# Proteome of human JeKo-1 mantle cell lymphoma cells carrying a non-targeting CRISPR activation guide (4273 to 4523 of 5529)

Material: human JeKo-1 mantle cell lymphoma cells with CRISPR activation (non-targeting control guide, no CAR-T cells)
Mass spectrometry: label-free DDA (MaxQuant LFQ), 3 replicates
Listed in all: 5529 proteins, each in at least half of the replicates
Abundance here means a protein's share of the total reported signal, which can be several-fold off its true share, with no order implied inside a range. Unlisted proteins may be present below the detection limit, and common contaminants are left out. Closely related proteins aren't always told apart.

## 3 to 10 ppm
ABHD12
ABLIM1
ACYP2
ADPRH
AGO3
AKAP1
ALG5
AMMECR1
ANKRD17
ANKRD54
ANKS1A
ARMC10
ASCC2
ATAD2B
BANK1
BANP
BCAT2
BCKDHA
BEND3
BHLHA15
BLOC1S6
BMP2K
BORCS7
BRAP
C1orf122
C1orf50
CBFA2T3
CCDC127
CCDC88C
CD38
CD59
CD63
CDAN1
CDC37L1
CDCA5
CDYL
CEP250
CEP44
CEP72
CEP85
CHCHD1
CHCHD5
CNPY4
COA4
COMMD6
COX11
CPT2
CRACR2A
CRBN
CRTAP
CRTC2
CYB5R2
DAPP1
DBT
DCAF5
DDA1
DHX40
DMXL1
DNAAF2
DNAJC5
DOK1
DSN1
DTX1
DYNLT3
EEF1AKMT4/EEF1AKMT4-ECE2
EHBP1L1
ELF2
ENDOG
EPHB2
ERF
ERLIN1
ESS2
EYA3
FMNL2
FOCAD
GAN
GCC2
GCLM
GFM2
GGPS1
GINS2
GNG10/DNAJC25
GNG7
GTF2A1
HAUS4
HELZ
HERPUD1
HIGD1A
HOMER1
HOOK2
HOOK3
HPS6
HSD17B7
IFI44L
IFIT5
IFRD2
IKBKG
IMPA2
IRF9
ITSN2
JUNB
KAT8
KMO
KNSTRN
LACTB2
LAMTOR4
LENG1
LGALS9
LIPE
LRPAP1
LTN1
LY75
MAD2L2
MAP2
MARS2
MBLAC2
MCFD2
MCRS1
MED11
MED14
MED16
MED18
MED29
MIEF1
MIER1
MOB2
MON1B
MOSPD2
MT-ATP8
MTG2
MTIF3
MTM1
MVB12A
MZT2A/MZT2B
NANP
NCAPH2
NCK1
NDC1
NDUFA11
NDUFAF3
NEDD1
NFAT5
NPTN
NR3C1
OASL
OSBPL2
PARP10
PCCA
PDCL
PDRG1
PHF3
PHKA2
PHKB
PIGS
PIK3C2B
PIKFYVE
PMF1
PNPLA2
POLR2M
PPP1R11
PPP1R21
PPP2R2D
PRAME
PRKAB1
PRKRIP1
PRMT6
PRMT9
PRPF18
PTK7
PTRH1
RAB22A
RAB33B
RAD9A
RANBP9
RBM18
RC3H1
RELCH
REXO2
RFK
RIOK2
RIPOR1
RMND5A
RUBCNL
RUFY3
RWDD1
SARM1
SCD
SEC61G
SENP1
SETDB1
SFT2D3
SGTB
SH2D3C
SHFL
SLC35B2
SMAD3
SMAP1
SNCB
SOD2
SP110
SPI1
STAM2
STK25
STX10
SUDS3
SURF2
SYVN1
SZRD1
TACC1
TAF12
TAMM41
TESC
TFCP2
TGFBR1
TGFBRAP1
TIMM10B
TM7SF2
TMEM135
TMEM209
TMEM223
TMEM30A
TMUB1
TOX2
TRAF3
TRAPPC9
TRIAP1
TRUB2
TSPYL1
TTC39C
TTC5
UNC13D
USP16
VAMP7
VPS26C
VPS37B
VPS72
WDCP
WDR59
XIAP
XPNPEP3
YARS2
YBEY
ZCCHC17
ZFX/ZFY
ZFYVE1
ZKSCAN1
ZMIZ2
ZNF316
ZNF629
ZNHIT3
ZWILCH